## PC 24:0_20:4

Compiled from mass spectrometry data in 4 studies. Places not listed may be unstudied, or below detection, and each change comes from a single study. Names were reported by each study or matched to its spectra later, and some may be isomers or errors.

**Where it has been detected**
ear skin (Mus musculus) | 2 studies
basal ganglia (Mus musculus) | 2 studies
cerebellum (Mus musculus) | 2 studies
cerebral cortex (Mus musculus) | 2 studies
hippocampus (Mus musculus) | 2 studies
hypothalamus (Mus musculus) | 2 studies
medulla (Mus musculus) | 2 studies
midbrain (Mus musculus) | 2 studies
pons (Mus musculus) | 2 studies
thalamus (Mus musculus) | 2 studies
adrenal gland (Mus musculus) | 1 study
kidney (Mus musculus) | 1 study
liver (Mus musculus) | 1 study
skeletal muscle (Mus musculus) | 1 study
small intestine (Mus musculus) | 1 study
olfactory bulb (Mus musculus) | 1 study

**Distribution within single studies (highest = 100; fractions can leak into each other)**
Mus musculus: medulla 100, pons 64, thalamus 46, midbrain 38, down to olfactory bulb 7

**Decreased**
ear skin of mice at 10 weeks of age; Spade vs wild type at 10 weeks: quantified only in WT 10w (n=3)

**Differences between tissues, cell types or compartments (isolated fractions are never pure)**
brain regions of 92-week-old wild-type C57BL/6N mice; cerebellum vs cerebral cortex: 3.7x higher (n=16)